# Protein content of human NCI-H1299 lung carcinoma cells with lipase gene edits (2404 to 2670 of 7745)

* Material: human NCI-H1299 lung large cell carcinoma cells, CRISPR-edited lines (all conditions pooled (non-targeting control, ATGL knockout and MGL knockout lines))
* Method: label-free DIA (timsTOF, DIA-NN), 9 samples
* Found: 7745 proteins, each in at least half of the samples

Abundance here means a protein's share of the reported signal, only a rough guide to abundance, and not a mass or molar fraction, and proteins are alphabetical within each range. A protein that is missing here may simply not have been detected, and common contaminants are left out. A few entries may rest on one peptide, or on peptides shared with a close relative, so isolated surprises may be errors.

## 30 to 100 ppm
* ACAD9 Complex I assembly factor ACAD9, mitochondrial
* ACADSB Short/branched chain specific acyl-CoA dehydrogenase, mitochondrial
* ADGRE5 Adhesion G protein-coupled receptor E5
* ADH7 All-trans-retinol dehydrogenase [NAD(+)] ADH7
* ADPRS ADP-ribosylhydrolase ARH3
* AKAP1 A-kinase anchor protein 1, mitochondrial
* AKT1S1 Proline-rich AKT1 substrate 1
* ALCAM CD166 antigen
* ARFGAP1 ADP-ribosylation factor GTPase-activating protein 1
* ARFGEF1 Brefeldin A-inhibited guanine nucleotide-exchange protein 1
* ARHGAP17 Rho GTPase-activating protein 17
* ASCC2 Activating signal cointegrator 1 complex subunit 2
* ATF7IP Activating transcription factor 7-interacting protein 1
* ATG3 Ubiquitin-like-conjugating enzyme ATG3
* ATP13A1 Endoplasmic reticulum transmembrane helix translocase
* ATP6V1H V-type proton ATPase subunit H
* AUP1 Lipid droplet-regulating VLDL assembly factor AUP1
* BBLN Bublin coiled-coil protein
* BCAT1 Branched-chain-amino-acid aminotransferase, cytosolic
* BCAT2 Branched-chain-amino-acid aminotransferase, mitochondrial
* BCKDHA 2-oxoisovalerate dehydrogenase subunit alpha, mitochondrial
* BCL10 B-cell lymphoma/leukemia 10
* BCL2L13 Bcl-2-like protein 13
* BIRC6 Dual E2 ubiquitin-conjugating enzyme/E3 ubiquitin-protein ligase BIRC6
* BMS1 Ribosome biogenesis protein BMS1 homolog
* BORCS5 BLOC-1-related complex subunit 5
* BRD2 Bromodomain-containing protein 2
* C8orf33 UPF0488 protein C8orf33
* CASP7 Caspase-7
* CCDC134 Coiled-coil domain-containing protein 134
* CCDC97 Coiled-coil domain-containing protein 97
* CCNB2 G2/mitotic-specific cyclin-B2
* CCZ1B/CCZ1 Vacuolar fusion protein CCZ1 homolog B
* CD63 CD63 antigen
* CHMP2B Charged multivesicular body protein 2b
* CHTOP Chromatin target of PRMT1 protein
* CHURC1 Protein Churchill
* CISD1 CDGSH iron-sulfur domain-containing protein 1
* CKAP4 Cytoskeleton-associated protein 4
* CLCC1 Chloride channel CLIC-like protein 1
* CLIP1 CAP-Gly domain-containing linker protein 1
* COPS7A COP9 signalosome complex subunit 7a
* CPSF3 Cleavage and polyadenylation specificity factor subunit 3
* CSNK1D Casein kinase I isoform delta
* CTBP2 C-terminal-binding protein 2
* CTSC Dipeptidyl peptidase 1
* CTU2 Cytoplasmic tRNA 2-thiolation protein 2
* CUL2 Cullin-2
* CUL4B Cullin-4B
* CWC27 Spliceosome-associated protein CWC27 homolog
* CYB5R1 NADH-cytochrome b5 reductase 1
* CYTH1 Cytohesin-1
* DBR1 Lariat debranching enzyme
* DCAF13 DDB1- and CUL4-associated factor 13
* DCK Deoxycytidine kinase
* DDX51 ATP-dependent RNA helicase DDX51
* DHODH Dihydroorotate dehydrogenase (quinone), mitochondrial
* DHRS7 Dehydrogenase/reductase SDR family member 7
* DHX36 ATP-dependent DNA/RNA helicase DHX36
* DPF2 Zinc finger protein ubi-d4
* DPH1 2-(3-amino-3-carboxypropyl)histidine synthase subunit 1
* DPY30 Protein dpy-30 homolog
* EIF2AK4 eIF-2-alpha kinase GCN2
* EIF2B4 Translation initiation factor eIF2B subunit delta
* ELP1 Elongator complex protein 1
* EMC6 ER membrane protein complex subunit 6
* EPG5 Ectopic P granules protein 5 homolog
* EPN2 Epsin-2
* EPS15 Epidermal growth factor receptor substrate 15
* ERCC2 General transcription and DNA repair factor IIH helicase subunit XPD
* ERF ETS domain-containing transcription factor ERF
* ERGIC1 Endoplasmic reticulum-Golgi intermediate compartment protein 1
* ERLEC1 Endoplasmic reticulum lectin 1
* ERRFI1 ERBB receptor feedback inhibitor 1
* ESF1 ESF1 homolog
* EXOC1 Exocyst complex component 1
* EXOC3 Exocyst complex component 3
* FAHD2A Oxaloacetate tautomerase FAHD2A, mitochondrial
* FAM120A Constitutive coactivator of PPAR-gamma-like protein 1
* FAM50A Protein FAM50A
* FAM98A Protein FAM98A
* FASTKD2 FAST kinase domain-containing protein 2, mitochondrial
* FBXO17 F-box only protein 17
* FBXO22 F-box only protein 22
* FBXO30 F-box only protein 30
* FIBP Acidic fibroblast growth factor intracellular-binding protein
* FTSJ1 tRNA (cytidine(32)/guanosine(34)-2'-O)-methyltransferase
* GALK2 N-acetylgalactosamine kinase
* GATB Glutamyl-tRNA(Gln) amidotransferase subunit B, mitochondrial
* GBE1 1,4-alpha-glucan-branching enzyme
* GEMIN4 Gem-associated protein 4
* HIBCH 3-hydroxyisobutyryl-CoA hydrolase, mitochondrial
* HINT2 Adenosine 5'-monophosphoramidase HINT2
* HMMR Hyaluronan mediated motility receptor
* HMOX2 Heme oxygenase 2
* IKBIP Inhibitor of nuclear factor kappa-B kinase-interacting protein
* JAGN1 Protein jagunal homolog 1
* JAK1 Tyrosine-protein kinase JAK1
* KIF23 Kinesin-like protein KIF23
* KIFBP KIF-binding protein
* LEMD2 LEM domain-containing protein 2
* LIG1 DNA ligase 1
* LIG3 DNA ligase 3
* LPCAT1 Lysophosphatidylcholine acyltransferase 1
* LYN Tyrosine-protein kinase Lyn
* LYRM7 Complex III assembly factor LYRM7
* LZTFL1 Leucine zipper transcription factor-like protein 1
* MAD1L1 Mitotic spindle assembly checkpoint protein MAD1
* MAP1S Microtubule-associated protein 1S
* MAP2K1 Dual specificity mitogen-activated protein kinase kinase 1
* MED25 Mediator of RNA polymerase II transcription subunit 25
* MEMO1 Protein MEMO1
* METTL13 eEF1A lysine and N-terminal methyltransferase
* METTL16 RNA N(6)-adenosine-methyltransferase METTL16
* MFF Mitochondrial fission factor
* MGST1 Microsomal glutathione S-transferase 1
* MIEF1 Mitochondrial ribosome and complex I assembly factor AltMIEF1
* MLH1 DNA mismatch repair protein Mlh1
* MPG DNA-3-methyladenine glycosylase
* MPST 3-mercaptopyruvate sulfurtransferase
* MRFAP1 MORF4 family-associated protein 1
* MRPL11 Large ribosomal subunit protein uL11m
* MRPL40 Large ribosomal subunit protein mL40
* MRPL47 Large ribosomal subunit protein uL29m
* MRPL55 Large ribosomal subunit protein mL55
* MRPL58 Large ribosomal subunit protein mL62
* MRPS26 Small ribosomal subunit protein mS26
* MYADM Myeloid-associated differentiation marker
* NAA20 N-alpha-acetyltransferase 20
* NAGK N-acetyl-D-glucosamine kinase
* NBAS NBAS subunit of NRZ tethering complex
* NBN Nibrin
* NCSTN Nicastrin
* NDUFB7 NADH dehydrogenase [ubiquinone] 1 beta subcomplex subunit 7
* NDUFC2 NADH dehydrogenase [ubiquinone] 1 subunit C2
* NDUFS4 NADH dehydrogenase [ubiquinone] iron-sulfur protein 4, mitochondrial
* NDUFS5 NADH dehydrogenase [ubiquinone] iron-sulfur protein 5
* NELFB Negative elongation factor B
* NELFCD Negative elongation factor C/D
* NENF Neudesin
* NLE1 Notchless protein homolog 1
* NOC3L Nucleolar complex protein 3 homolog
* NOL10 Nucleolar protein 10
* NOP10 H/ACA ribonucleoprotein complex subunit 3
* NR2C2AP Nuclear receptor 2C2-associated protein
* NUF2 Kinetochore protein Nuf2
* NUMB Protein numb homolog
* NUMBL Numb-like protein
* OCRL Inositol polyphosphate 5-phosphatase OCRL
* ORMDL1 ORM1-like protein 1
* OXA1L Mitochondrial inner membrane protein OXA1L
* OXCT1 Succinyl-CoA:3-ketoacid coenzyme A transferase 1, mitochondrial
* PACSIN2 Protein kinase C and casein kinase substrate in neurons protein 2
* PALS2 Protein PALS2
* PATL1 Protein PAT1 homolog 1
* PCM1 Pericentriolar material 1 protein
* PDLIM2 PDZ and LIM domain protein 2
* PDP1 [Pyruvate dehydrogenase [acetyl-transferring]]-phosphatase 1, mitochondrial
* PEF1 Peflin
* PEX5 Peroxisomal targeting signal 1 receptor
* PHF6 PHD finger protein 6
* PIH1D1 PIH1 domain-containing protein 1
* PIK3R4 Phosphoinositide 3-kinase regulatory subunit 4
* PITRM1 Presequence protease, mitochondrial
* PLAUR Urokinase plasminogen activator surface receptor
* PLK1 Serine/threonine-protein kinase PLK1
* POGZ Pogo transposable element with ZNF domain
* POLA1 DNA polymerase alpha catalytic subunit
* POLA2 DNA polymerase alpha subunit B
* POLDIP2 Polymerase delta-interacting protein 2
* POLR1A DNA-directed RNA polymerase I subunit RPA1
* POLR2G DNA-directed RNA polymerase II subunit RPB7
* PPM1B Protein phosphatase 1B
* PPP1R8 Nuclear inhibitor of protein phosphatase 1
* PPP2R2A Serine/threonine-protein phosphatase 2A 55 kDa regulatory subunit B alpha isoform
* PPP4R2 Serine/threonine-protein phosphatase 4 regulatory subunit 2
* PPP6R3 Serine/threonine-protein phosphatase 6 regulatory subunit 3
* PRIM2 DNA primase large subunit
* PRKRA Interferon-inducible double-stranded RNA-dependent protein kinase activator A
* PRR11 Proline-rich protein 11
* PRRC1 Protein PRRC1
* PRRC2B Protein PRRC2B
* PSME3IP1 PSME3-interacting protein
* PSMG3 Proteasome assembly chaperone 3
* PSMG4 Proteasome assembly chaperone 4
* PTDSS1 Phosphatidylserine synthase 1
* PTPN1 Tyrosine-protein phosphatase non-receptor type 1
* PTRH2 Peptidyl-tRNA hydrolase 2, mitochondrial
* PWP1 Periodic tryptophan protein 1 homolog
* PXN Paxillin
* QSER1 Glutamine and serine-rich protein 1
* RAB12 Ras-related protein Rab-12
* RAB1A Ras-related protein Rab-1A
* RAC3 Ras-related C3 botulinum toxin substrate 3
* RANBP9 Ran-binding protein 9
* RAP1GDS1 Rap1 GTPase-GDP dissociation stimulator 1
* RARS2 Probable arginine--tRNA ligase, mitochondrial
* RBM10 RNA-binding protein 10
* RBM34 RNA-binding protein 34
* RBM5 RNA-binding protein 5
* RBMS2 RNA-binding motif, single-stranded-interacting protein 2
* RCOR1 REST corepressor 1
* RIDA 2-iminobutanoate/2-iminopropanoate deaminase
* RNASEH2C Ribonuclease H2 subunit C
* RNF25 E3 ubiquitin-protein ligase RNF25
* RNGTT mRNA-capping enzyme
* RO60 RNA-binding protein RO60
* RPL26L1 Ribosomal protein uL24-like
* RPRD1A Regulation of nuclear pre-mRNA domain-containing protein 1A
* RRAGC Ras-related GTP-binding protein C
* RTF1 RNA polymerase-associated protein RTF1 homolog
* RUFY1 RUN and FYVE domain-containing protein 1
* RWDD4 RWD domain-containing protein 4
* SAAL1 Protein SAAL1
* SCARB2 Lysosome membrane protein 2
* SDHC Succinate dehydrogenase cytochrome b560 subunit, mitochondrial
* SEH1L Nucleoporin SEH1
* SEPTIN8 Septin-8
* SH3GLB1 Endophilin-B1
* SHMT1 Serine hydroxymethyltransferase, cytosolic
* SKIC3 Superkiller complex protein 3
* SLC16A1 Monocarboxylate transporter 1
* SLC7A1 High affinity cationic amino acid transporter 1
* SMG8 Nonsense-mediated mRNA decay factor SMG8
* SNF8 Vacuolar-sorting protein SNF8
* SNRPB2 U2 small nuclear ribonucleoprotein B''
* SNX6 Sorting nexin-6
* SPAG7 Sperm-associated antigen 7
* SPTLC2 Serine palmitoyltransferase 2
* STRN3 Striatin-3
* STX12 Syntaxin-12
* SUCLA2 Succinate--CoA ligase [ADP-forming] subunit beta, mitochondrial
* SUMF2 Inactive C-alpha-formylglycine-generating enzyme 2
* SURF2 Surfeit locus protein 2
* TAB1 TGF-beta-activated kinase 1 and MAP3K7-binding protein 1
* TAF7 Transcription initiation factor TFIID subunit 7
* TARBP2 RISC-loading complex subunit TARBP2
* TBK1 Serine/threonine-protein kinase TBK1
* TCEAL4 Transcription elongation factor A protein-like 4
* TDP1 Tyrosyl-DNA phosphodiesterase 1
* TELO2 Telomere length regulation protein TEL2 homolog
* TES Testin
* TEX10 Testis-expressed protein 10
* TFCP2 Alpha-globin transcription factor CP2
* THOC1 THO complex subunit 1
* TIMM22 Mitochondrial import inner membrane translocase subunit Tim22
* TJP1 Tight junction protein 1
* TPRKB EKC/KEOPS complex subunit TPRKB
* TRIM26 Tripartite motif-containing protein 26
* TRMT6 tRNA (adenine(58)-N(1))-methyltransferase non-catalytic subunit TRM6
* TSNAX Translin-associated protein X
* TSPYL1 Testis-specific Y-encoded-like protein 1
* TUBGCP4 Gamma-tubulin complex component 4
* UBAP1 Ubiquitin-associated protein 1
* UBE2D1/UBE2D4 Ubiquitin-conjugating enzyme E2 D1
* UBE2T Ubiquitin-conjugating enzyme E2 T
* UBE4B Ubiquitin conjugation factor E4 B
* UBR5 E3 ubiquitin-protein ligase UBR5
* UCHL5 Ubiquitin carboxyl-terminal hydrolase isozyme L5
* UNC119B Protein unc-119 homolog B
* UQCC1 Ubiquinol-cytochrome c reductase complex assembly factor 1
* UTP14A U3 small nucleolar RNA-associated protein 14 homolog A
* VPS37B Vacuolar protein sorting-associated protein 37B
* VPS52 Vacuolar protein sorting-associated protein 52 homolog
* WASH3P/WASH2P Putative WAS protein family homolog 3
* ZCCHC4 rRNA N(6)-adenosine-methyltransferase ZCCHC4
* ZNF598 E3 ubiquitin-protein ligase ZNF598